Homo sapiens UBQLN2 – Ubiquilin-2 (entries 1 to 236 of 710)

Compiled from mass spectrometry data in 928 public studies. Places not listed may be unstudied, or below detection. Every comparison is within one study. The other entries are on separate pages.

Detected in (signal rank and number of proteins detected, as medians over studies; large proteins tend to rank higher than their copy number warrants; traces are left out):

* neural retina | no. 230 of 810 (1 study)
* midbrain organoids | no. 410 of 2500 (1 study)
* VL-17A cells | no. 810 of 6100 (1 study)
* SU-DIPGXIII cells | no. 530 of 2600 (1 study)
* OVCAR-3 cells | no. 960 of 7300 (3 studies, 950 to 4700)
* NLF cells | no. 690 of 3600 (1 study)
* OCI-Ly1 cells | no. 1000 of 7900 (1 study)
* urothelial tumor cells | no. 720 of 3700 (1 study)
* RCC4 cells | no. 950 of 6300 (1 study)
* OPM-2 cells | no. 1100 of 8100 (1 study)
* prostate cancer cells | no. 1000 of 7100 (3 studies, 700 to 2700)
* NBL-S cells | no. 790 of 3900 (1 study)
* motor cortex | no. 710 of 3000 (1 study)
* cerebral organoids | no. 1000 of 6100 (7 studies, 650 to 3100)
* ERα-CALUX cells | no. 900 of 4700 (1 study)
* 143B cells | no. 890 of 4500 (1 study)
* LP-1 cells | no. 1200 of 8100 (1 study)
* diffuse intrinsic pontine glioma cells | no. 720 of 2600 (1 study)
* HEK293 Flp-In cells | no. 1300 of 8400 (1 study)
* pancreatic cancer cell lines | no. 850 of 3500 (1 study)
* pluripotent stem cell-derived neurons | no. 930 of 4100 (1 study)
* induced neurons | no. 1100 of 5900 (5 studies, 940 to 2600)
* prostate cancer organoids | no. 1300 of 7100 (1 study)
* mammary xenograft tumor (Homo sapiens with Mus musculus) | no. 1400 of 8100 (1 study)
* cortical organoids | no. 1100 of 4900 (4 studies, 440 to 3300)
* QBI-293 cells | no. 1300 of 7000 (1 study)
* HT-29 cells | no. 1500 of 9100 (3 studies, 1100 to 2600)
* CD4+ T cells | no. 1400 of 7700 (3 studies, 970 to 3900)
* NT2 cells | no. 1300 of 6100 (2 studies, 1100 to 1400)
* K029A cells | no. 1300 of 6600 (1 study)
* COR-L24 cells | no. 1600 of 8500 (1 study)
* A2780 cells | no. 1500 of 7300 (3 studies, 1200 to 3100)
* LM3 cells | no. 1200 of 5300 (1 study)
* NCI-H929 cells | no. 1600 of 8500 (1 study)
* blastocyst | no. 1300 of 5800 (1 study)
* frontal lobe | no. 930 of 3000 (1 study)
* lymphoma cell lines | no. 1700 of 9100 (1 study)
* jejunal enteroids | no. 1400 of 6700 (1 study)
* MFM223 and MDA-MB-231 cells | no. 1500 of 6900 (1 study)
* prostate tumor xenograft | no. 680 of 1500 (1 study)
* epidermis of skin equivalent | no. 1100 of 3700 (1 study)
* NCI-H1975 cells | no. 1600 of 7900 (1 study)
* pheochromocytoma cells | no. 1100 of 3600 (1 study)
* HK-2 cells | no. 1200 of 4600 (2 studies, 930 to 1500)
* HMC3 cells | no. 1600 of 8100 (2 studies, 830 to 2400)
* SH-SY5Y cells | no. 1500 of 7100 (14 studies, middle half 940 to 2300)
* placenta | no. 740 of 1600 (1 study)
* LX-2 cells | no. 1600 of 7300 (2 studies, 900 to 2300)
* trophoblast stem cells | no. 1200 of 4400 (1 study)
* PNT1A cells | no. 1400 of 5300 (1 study)
* BLM cells | no. 1600 of 7700 (1 study)
* GSC456 glioblastoma stem cells | no. 1600 of 7000 (1 study)
* internal thoracic artery endothelial cells | no. 1000 of 3000 (1 study)
* BT40 cells | no. 1300 of 4600 (1 study)
* JJN-3 cells | no. 1700 of 8400 (1 study)
* HFF-1 cells (Homo sapiens with Human betaherpesvirus 5) | no. 1400 of 5100 (1 study)
* teratoma | no. 1100 of 3400 (1 study)
* QH cells | no. 1100 of 3500 (1 study)
* iPSC-derived midbrain dopaminergic neurons | no. 1600 of 6800 (2 studies, 740 to 2400)
* coronary artery endothelial cells | no. 1300 of 4700 (3 studies, 960 to 2600)
* HD-MB03 cells | no. 1300 of 4300 (2 studies, 1100 to 1400)
* MCF7-TR cells | no. 700 of 1300 (1 study)
* H1975 cells | no. 1100 of 3000 (1 study)
* stem cell-derived islets | no. 1300 of 4700 (1 study)
* NCI-H1650 cells | no. 1100 of 3300 (1 study)
* LPS141 cells | no. 1600 of 6600 (1 study)
* T-REx-293 cells | no. 1700 of 7100 (2 studies, 1600 to 1700)
* hippocampal graft (Homo sapiens with Mus musculus) | no. 1700 of 7600 (1 study)
* kidney organoids | no. 1200 of 3800 (2 studies, 620 to 1800)
* Mast97 cells | no. 1900 of 8700 (1 study)
* bronchial epithelial cells (Homo sapiens with Severe acute respiratory syndrome-related coronavirus) | no. 1500 of 5400 (1 study)
* cortical neurons | no. 940 of 2200 (1 study)
* H1299 cells | no. 1700 of 7300 (3 studies, 1300 to 2100)
* Huh7 xenograft tumor (Homo sapiens with Mus musculus) | no. 1300 of 4400 (1 study)
* OE33 cells | no. 1400 of 4600 (2 studies, 1100 to 1600)
* KCNR cells | no. 1900 of 8700 (1 study)
* premotor cortex | no. 1200 of 3700 (1 study)
* iPSC-derived skeletal muscle cells | no. 700 of 1200 (1 study)
* HEK293A cells | no. 1400 of 4400 (1 study)
* MAST109 cells | no. 1900 of 8700 (1 study)
* BT-474 cells | no. 1600 of 6100 (3 studies, 1000 to 3800)
* HAP1 cells | no. 1700 of 7000 (11 studies, middle half 1500 to 2300)
* craniopharyngioma | no. 1200 of 3600 (1 study)
* C-33 A cells | no. 770 of 1400 (1 study)
* SK-N-BE(2)-C cells | no. 1400 of 4700 (1 study)
* BeWo b30 cells | no. 1300 of 4000 (1 study)
* bronchial epithelial cells (Homo sapiens with Severe acute respiratory syndrome coronavirus 2) | no. 1500 of 5400 (1 study)
* neuroepithelial stem cells | no. 1200 of 3200 (1 study)
* neuroblastoma cells | no. 830 of 1600 (1 study)
* glioma stem cells | no. 1900 of 8500 (2 studies, 1200 to 2700)
* cortical plate | no. 1100 of 2600 (1 study)
* head and neck squamous cell carcinoma tumor | no. 2000 of 9200 (1 study)
* choroid plexus organoids | no. 1700 of 6300 (1 study)
* induced hepatocytes | no. 1600 of 5900 (1 study)
* iPSC-derived myoblasts | no. 1600 of 5700 (1 study)
* Tig120 fibroblasts | no. 1300 of 3500 (1 study)
* SK-OV-3 cells | no. 1200 of 2900 (3 studies, 490 to 2800)
* HFFF2 cells (Homo sapiens with Human betaherpesvirus 5) | no. 1800 of 6800 (1 study)
* SaOS-2 cells | no. 1600 of 5400 (2 studies, 1400 to 1800)
* brain organoids (Homo sapiens with Oropouche virus) | no. 1600 of 5200 (1 study)
* MOLT-4 cells | no. 1600 of 5600 (2 studies, 990 to 2300)
* HFF-1 cells | no. 1500 of 4700 (4 studies, 1100 to 2300)
* T cells | no. 1200 of 3000 (3 studies, 940 to 1500)
* SW480 cells | no. 2000 of 8200 (4 studies, 1300 to 3500)
* MDA-MB-415 cells | no. 1400 of 4000 (1 study)
* skeletal muscle myotubes | no. 1300 of 3400 (2 studies, 960 to 1700)
* LNCaP cells | no. 1600 of 5000 (8 studies, middle half 940 to 2300)
* iPSC-derived astrocytes | no. 1900 of 6800 (3 studies, 1400 to 4000)
* esophagus | no. 1500 of 4700 (2 studies, 1400 to 1700)
* iPSC-derived astrocytes (Homo sapiens with JC polyomavirus) | no. 2000 of 7600 (1 study)
* temporal lobe | no. 1400 of 3800 (1 study)
* amygdala | no. 940 of 1700 (1 study)
* urothelial tumoroids | no. 1400 of 3800 (1 study)
* AC16 cells (Homo sapiens with Severe acute respiratory syndrome coronavirus 2) | no. 1500 of 4400 (1 study)
* hTERT RPE-1 cells | no. 2000 of 7800 (2 studies, 820 to 3200)
* Jurkat cells | no. 1800 of 6500 (15 studies, middle half 1100 to 2300)
* ventricular zone | no. 1200 of 2600 (1 study)
* A549-ACE2 cells (Homo sapiens with Severe acute respiratory syndrome-related coronavirus) | no. 1700 of 5700 (1 study)
* H441 cells | no. 2000 of 7700 (2 studies, 1500 to 2500)
* A549-ACE2 cells (Homo sapiens with Severe acute respiratory syndrome coronavirus 2) | no. 1700 of 5400 (2 studies, 1600 to 1900)
* A549-ACE2 cells | no. 1700 of 5400 (2 studies, 1500 to 1900)
* EOL-1 cells | no. 1800 of 5900 (1 study)
* C-28/I2 cells | no. 1400 of 3800 (1 study)
* epidermal keratinocytes | no. 1200 of 2500 (2 studies, 740 to 1600)
* NCI-H23 cells | no. 1800 of 6100 (2 studies, 1100 to 2500)
* HEK293 cells | no. 1800 of 5900 (48 studies, middle half 1400 to 2700)
* endothelial colony forming cells | no. 2100 of 8300 (1 study)
* HEK293T cells | no. 1700 of 5600 (38 studies, middle half 1100 to 2300)
* iris | no. 1200 of 2800 (1 study)
* 22Rv1 cells | no. 1700 of 5100 (8 studies, middle half 1000 to 3200)
* SNU-C5 cells (Homo sapiens with Escherichia coli) | no. 2200 of 9100 (1 study)
* iPS cells | no. 2000 of 7100 (2 studies, 980 to 3000)
* HFFF2 cells | no. 1900 of 6700 (1 study)
* activated CD4+ T cells | no. 1400 of 3400 (1 study)
* HEK293T cells (Homo sapiens with Severe acute respiratory syndrome coronavirus 2) | no. 1700 of 5200 (1 study)
* pancreatic β-like cell spheroids | no. 1100 of 2400 (1 study)
* glioblastoma cells | no. 1900 of 6400 (5 studies, 1200 to 3500)
* pancreatic stellate cells | no. 1500 of 4200 (1 study)
* induced regulatory T cells | no. 1400 of 3500 (1 study)
* right atrium | no. 1700 of 5200 (2 studies, 1300 to 2100)
* left atrial appendage | no. 1100 of 2200 (1 study)
* differentiated neurons | no. 1300 of 3200 (1 study)
* paraganglioma | no. 1400 of 3500 (1 study)
* BJ fibroblasts | no. 1200 of 2500 (1 study)
* germinal vesicle oocytes | no. 1800 of 6000 (1 study)
* pancreatic cancer cells | no. 2000 of 7000 (2 studies)
* articular chondrocytes | no. 2000 of 7200 (1 study)
* peripheral blood mononuclear cells | no. 1800 of 5700 (4 studies, 1300 to 4000)
* SUIT-2.028 cells | no. 1000 of 1700 (1 study)
* HMy2.C1R cells | no. 2100 of 7700 (1 study)
* NB1 cells | no. 2200 of 8300 (2 studies, 660 to 3800)
* SK-N-BE(2) cells | no. 2000 of 6600 (2 studies, 1400 to 2500)
* SNU-C5 cells | no. 2200 of 8000 (1 study)
* hepatic progenitor cells | no. 1400 of 3400 (1 study)
* bronchial epithelial cells | no. 1500 of 3700 (3 studies, 1300 to 2600)
* HCA2 fibroblasts | no. 1100 of 2000 (1 study)
* dental pulp stem cells | no. 1600 of 4400 (1 study)
* RD cells | no. 2200 of 7700 (2 studies, 1100 to 3300)
* iPSC-derived cardiac cells | no. 2000 of 6800 (1 study)
* lentoid bodies | no. 2300 of 8700 (1 study)
* fibroblasts (Homo sapiens with human cytomegalovirus) | no. 2000 of 6600 (1 study)
* mature monocyte-derived dendritic cells | no. 1500 of 3800 (1 study)
* T2 cells | no. 1700 of 4700 (1 study)
* HMEC-1 cells | no. 1400 of 3300 (1 study)
* dentate gyrus | no. 1700 of 4900 (1 study)
* EBC-1 cells | no. 1700 of 5000 (2 studies, 1700 to 1800)
* H1688 cells | no. 1200 of 2200 (1 study)
* iPSC-derived neuronal cells | no. 2200 of 7600 (1 study)
* LGG275 astrocytoma cells | no. 1800 of 5300 (1 study)
* medulloblastoma | no. 2200 of 7700 (2 studies, 2000 to 2500)
* HFFF-TERT fibroblasts (Homo sapiens with Vaccinia virus) | no. 2100 of 6900 (2 studies, 1800 to 2400)
* white matter | no. 1500 of 3600 (3 studies, 1100 to 3100)
* cultured cancer cells | no. 2300 of 8300 (1 study)
* neutrophils | no. 1400 of 3100 (4 studies, 1100 to 2300)
* induced pluripotent stem cells | no. 2200 of 7700 (15 studies, middle half 1800 to 2700)
* keratinocytes | no. 1600 of 3700 (2 studies, 1300 to 1800)
* MNT-1 cells | no. 1900 of 5800 (2 studies, 1700 to 2200)
* dermal lymphatic endothelial cells | no. 1800 of 4600 (1 study)
* pleura | no. 1900 of 5500 (1 study)
* lymphoblastoid cells | no. 1500 of 3600 (2 studies, 820 to 2300)
* BE(2)-C cells | no. 1900 of 5400 (2 studies, 1300 to 2500)
* HFFF-TERT fibroblasts | no. 2100 of 6900 (2 studies, 1900 to 2300)
* hCMEC/D3 cells | no. 1900 of 5500 (2 studies, 1900 to 2000)
* olfactory bulb | no. 1400 of 2700 (1 study)
* MV4-11 cells | no. 2100 of 6700 (5 studies, 940 to 3400)
* pancreatic islets | no. 1900 of 5200 (2 studies, 730 to 3000)
* SK-N-SH cells | no. 1500 of 3300 (1 study)
* right atrial appendage | no. 1600 of 3900 (1 study)
* IMR-32 cells | no. 1500 of 3200 (1 study)
* dermal fibroblasts | no. 2000 of 5700 (7 studies, 1800 to 3800)
* mitral valve | no. 1400 of 3000 (1 study)
* monocyte-derived mature dendritic cells | no. 1600 of 3900 (1 study)
* cerebral cortex | no. 1900 of 5500 (5 studies, 1400 to 2800)
* A431 cells | no. 2300 of 7900 (3 studies, 2000 to 4600)
* Patu-T cells | no. 1400 of 2800 (1 study)
* CD4+ CAR-T cells | no. 1900 of 5100 (1 study)
* rectal cancer | no. 1700 of 4000 (1 study)
* Flp-In T-REx 293 cells | no. 2400 of 8300 (1 study)
* H4 neuroglioma cells | no. 1600 of 3500 (1 study)
* ABC-1 cells | no. 1500 of 3300 (1 study)
* Flp-In 293 cells | no. 2300 of 7700 (1 study)
* A431/CCKBR cells | no. 1600 of 3500 (1 study)
* occipital cortex | no. 1700 of 3800 (1 study)
* left ventricle | no. 1900 of 5000 (3 studies, 1500 to 2400)
* KARPAS-45 cells | no. 1600 of 3400 (1 study)
* CD8+ T cells | no. 1300 of 2400 (2 studies, 1100 to 1600)
* myocardium | no. 2100 of 6000 (1 study)
* HaCaT cells | no. 2400 of 7500 (4 studies, 380 to 3800)
* synovial fibroblasts | no. 1700 of 4100 (2 studies, 1000 to 2400)
* Ewing sarcoma cells | no. 2300 of 7300 (1 study)
* UM-UC-3 cells | no. 2000 of 5200 (1 study)
* LN-18 cells | no. 1300 of 2300 (1 study)
* PANC-1 cells | no. 2300 of 7200 (4 studies, 1400 to 3400)
* colorectal cancer organoid cells | no. 1900 of 4700 (2 studies, 1400 to 2300)
* KYSE-270 cells | no. 2500 of 8300 (1 study)
* colorectal tumor | no. 2300 of 7000 (2 studies, 2100 to 2500)
* colon submucosa/wall | no. 1500 of 3000 (1 study)
* SiHa cells (Homo sapiens with Human papillomavirus type 16) | no. 1700 of 3900 (1 study)
* myoblasts | no. 1400 of 2700 (2 studies, 980 to 1900)
* Expi293F cells | no. 1600 of 3400 (1 study)
* MD55A3 cells | no. 2400 of 7700 (1 study)
* middle temporal gyrus | no. 1600 of 3200 (1 study)
* sensorimotor cortex | no. 1600 of 3200 (1 study)
* pancreatic neuroendocrine neoplasm | no. 2300 of 7000 (1 study)
* neural stem cells | no. 2500 of 8400 (2 studies, 1800 to 3300)
* brain | no. 1900 of 4700 (5 studies, 1000 to 2900)
* medulloblastoma tumor | no. 2500 of 8300 (1 study)
* GAMG cells | no. 2300 of 7000 (2 studies, 2000 to 2600)
* glioblastoma stem cells | no. 1600 of 3400 (1 study)
* temporal cortex | no. 1900 of 4800 (2 studies, 1700 to 2200)
* left atrium | no. 2000 of 5300 (1 study)
* LM2 cells | no. 2400 of 7400 (1 study)
* iPSC-derived dopaminergic neurons | no. 2600 of 8800 (1 study)
* U-87 MG cells | no. 2400 of 7400 (3 studies, 1900 to 5400)
* high-grade glioma | no. 1900 of 4600 (1 study)
* H226 cells | no. 1600 of 3100 (1 study)